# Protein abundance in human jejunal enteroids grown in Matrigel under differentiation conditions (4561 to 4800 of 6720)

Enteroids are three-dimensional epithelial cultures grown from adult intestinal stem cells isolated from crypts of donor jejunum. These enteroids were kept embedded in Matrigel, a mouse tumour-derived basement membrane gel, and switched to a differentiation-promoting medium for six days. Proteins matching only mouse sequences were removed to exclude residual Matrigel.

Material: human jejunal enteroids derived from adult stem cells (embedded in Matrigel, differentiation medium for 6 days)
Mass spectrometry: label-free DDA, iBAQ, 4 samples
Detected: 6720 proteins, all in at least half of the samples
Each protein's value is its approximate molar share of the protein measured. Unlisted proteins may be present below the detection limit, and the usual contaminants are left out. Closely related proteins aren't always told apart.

TATDN1; 5.3 ppm
IQGAP3; 5.3 ppm
SAV1; 5.3 ppm
KLK11; 5.3 ppm
SNX7; 5.3 ppm
AAR2; 5.3 ppm
SEPSECS; 5.3 ppm
MYL9; 5.3 ppm
THOC7; 5.3 ppm
CHAMP1; 5.3 ppm
Rragc/Rragd; 5.3 ppm
PPIE; 5.3 ppm
CCNDBP1; 5.3 ppm
MSI1; 5.3 ppm
ACOT11; 5.3 ppm
IRS1; 5.3 ppm
GTF3C3; 5.3 ppm
Dyrk1b/Dyrk1a; 5.3 ppm
DRAM2; 5.3 ppm
RBM7; 5.3 ppm
TRIAP1; 5.2 ppm
ANKS4B; 5.2 ppm
SLC30A9; 5.2 ppm
CISD3; 5.2 ppm
DNAJC5; 5.2 ppm
FHIP2B; 5.2 ppm
ST3GAL1; 5.2 ppm
ABT1; 5.2 ppm
Pnkd; 5.2 ppm
RELL1; 5.2 ppm
ACAP1; 5.2 ppm
PADI2; 5.2 ppm
PPP4R1; 5.2 ppm
SOWAHC; 5.2 ppm
FKBP15; 5.2 ppm
INPP4B; 5.2 ppm
RNF20; 5.2 ppm
Ppig; 5.2 ppm
PCM1; 5.2 ppm
ASAP2; 5.2 ppm
ENGASE; 5.2 ppm
TRAF2; 5.2 ppm
NGEF; 5.2 ppm
UQCC5; 5.2 ppm
RNFT1; 5.2 ppm
DNTTIP1; 5.2 ppm
UHRF1; 5.2 ppm
PDS5A; 5.2 ppm
MKI67; 5.2 ppm
PLA2G12A; 5.1 ppm
ZNF346; 5.1 ppm
PDZD8; 5.1 ppm
MRM3; 5.1 ppm
NOP53; 5.1 ppm
MED16; 5.1 ppm
NMRK1; 5.1 ppm
USP3; 5.1 ppm
RBM12B; 5.1 ppm
C4orf33; 5.1 ppm
SLC39A7; 5.1 ppm
GORASP1; 5.1 ppm
QRSL1; 5.1 ppm
BAG3; 5.1 ppm
SMYD5; 5.1 ppm
ARSD; 5.1 ppm
RAB23; 5.1 ppm
MON1A; 5.1 ppm
EPM2AIP1; 5.1 ppm
PHKA2; 5.1 ppm
RGP1; 5.1 ppm
TIMMDC1; 5.1 ppm
PPP3CB; 5.1 ppm
NDUFB6; 5.1 ppm
PURB; 5.1 ppm
Prss23; 5.1 ppm
UTP6; 5 ppm
NDUFV3; 5 ppm
CRB3; 5 ppm
NDFIP2; 5 ppm
AFG1L; 5 ppm
PLEKHA1; 5 ppm
RPUSD2; 5 ppm
CBL; 5 ppm
TMLHE; 5 ppm
ULK3; 5 ppm
POMGNT2; 5 ppm
ZNF703; 5 ppm
GLTP; 5 ppm
RFC1; 5 ppm
DUS3L; 5 ppm
ARHGEF12; 5 ppm
MLX; 5 ppm
ATP2B4; 5 ppm
APLP2; 5 ppm
PACSIN3; 5 ppm
SLC35B1; 5 ppm
MDC1; 4.9 ppm
NUDT6; 4.9 ppm
AGO1; 4.9 ppm
GPN3; 4.9 ppm
SYNE1; 4.9 ppm
TM7SF3; 4.9 ppm
KIAA0319L; 4.9 ppm
FHIP2A; 4.9 ppm
DGKB; 4.9 ppm
POFUT1; 4.9 ppm
MPHOSPH10; 4.9 ppm
NUDT12; 4.9 ppm
ADAM8; 4.9 ppm
Uxs1; 4.9 ppm
METAP2; 4.9 ppm
YTHDC1; 4.9 ppm
ZDHHC5; 4.9 ppm
Rxrb; 4.9 ppm
COQ9; 4.9 ppm
ANKHD1; 4.8 ppm
MRPL42; 4.8 ppm
CAVIN1; 4.8 ppm
BTD; 4.8 ppm
TECPR1; 4.8 ppm
TTC39B; 4.8 ppm
Phf6; 4.8 ppm
GNPDA2; 4.8 ppm
EHD2; 4.8 ppm
TPPP; 4.8 ppm
SYK; 4.8 ppm
EP300; 4.8 ppm
COL6A1; 4.8 ppm
HPGD; 4.8 ppm
ENTPD5; 4.8 ppm
Mindy3; 4.8 ppm
PDX1; 4.8 ppm
NUP42; 4.8 ppm
UBE2T; 4.8 ppm
FAS; 4.8 ppm
CADPS; 4.8 ppm
ZCRB1; 4.8 ppm
CHAC2; 4.7 ppm
RTF1; 4.7 ppm
RPP14; 4.7 ppm
MED30; 4.7 ppm
FAM210A; 4.7 ppm
RBM34; 4.7 ppm
EFNA1; 4.7 ppm
TMEM223; 4.7 ppm
HSPA2; 4.7 ppm
SLC11A2; 4.7 ppm
TRIM32; 4.7 ppm
MID1IP1; 4.7 ppm
RIOK2; 4.7 ppm
NDUFAF5; 4.7 ppm
TRAPPC11; 4.7 ppm
RNASEH2A; 4.7 ppm
DCUN1D3; 4.7 ppm
Phlda1; 4.7 ppm
DRG2; 4.7 ppm
PRKAB1; 4.7 ppm
TMEM231; 4.7 ppm
PEX11A; 4.7 ppm
Rab38; 4.7 ppm
RTF2; 4.6 ppm
UBL7; 4.6 ppm
DOK1; 4.6 ppm
Nsa2; 4.6 ppm
TRAF6; 4.6 ppm
NBAS; 4.6 ppm
BCLAF1; 4.6 ppm
DCAF10; 4.6 ppm
AAMP; 4.6 ppm
DCP1A; 4.6 ppm
CNOT6L; 4.6 ppm
TGFBI; 4.6 ppm
EXOC2; 4.6 ppm
PRKCA; 4.6 ppm
DPH1; 4.6 ppm
A2M; 4.6 ppm
BCL7B; 4.6 ppm
MEPCE; 4.6 ppm
CAV1; 4.6 ppm
CSNK1G3; 4.6 ppm
GINS3; 4.6 ppm
FNDC3A; 4.6 ppm
Tsc22d2; 4.6 ppm
METTL15; 4.6 ppm
DCAF13; 4.6 ppm
SSNA1; 4.6 ppm
HSCB; 4.6 ppm
GSTT2B/GSTT2; 4.6 ppm
DNAJC2; 4.6 ppm
SMAD5; 4.6 ppm
FABP4; 4.6 ppm
ISY1; 4.6 ppm
SEL1L3; 4.6 ppm
PDCD2L; 4.6 ppm
STARD7; 4.6 ppm
TTL; 4.5 ppm
QTRT2; 4.5 ppm
DDI2; 4.5 ppm
GPAT4; 4.5 ppm
PANK2; 4.5 ppm
GOLGA4; 4.5 ppm
NPC1L1; 4.5 ppm
PPHLN1; 4.5 ppm
AGO2; 4.5 ppm
XXYLT1; 4.5 ppm
SUPT3H; 4.5 ppm
ARHGEF5; 4.5 ppm
LRRC57; 4.5 ppm
PHACTR4; 4.5 ppm
CYP4F11; 4.5 ppm
GRTP1; 4.5 ppm
MIF4GD; 4.5 ppm
Rad51; 4.5 ppm
STRIP1; 4.5 ppm
SLC44A2; 4.5 ppm
SFT2D2; 4.5 ppm
UBR5; 4.5 ppm
TRAF4; 4.5 ppm
CCNB2; 4.5 ppm
MMTAG2; 4.5 ppm
ATP13A2; 4.5 ppm
UEVLD; 4.4 ppm
MACF1; 4.4 ppm
UBR7; 4.4 ppm
OPTN; 4.4 ppm
MED14; 4.4 ppm
ARL6IP4; 4.4 ppm
AGFG2; 4.4 ppm
PCIF1; 4.4 ppm
CLASP2; 4.4 ppm
SPART; 4.4 ppm
ALG8; 4.4 ppm
PDP2; 4.4 ppm
VPS4A; 4.4 ppm
MGAT3; 4.4 ppm
CRABP2; 4.4 ppm
RILP; 4.4 ppm
DDX10; 4.4 ppm
TMCO6; 4.4 ppm
PDS5B; 4.4 ppm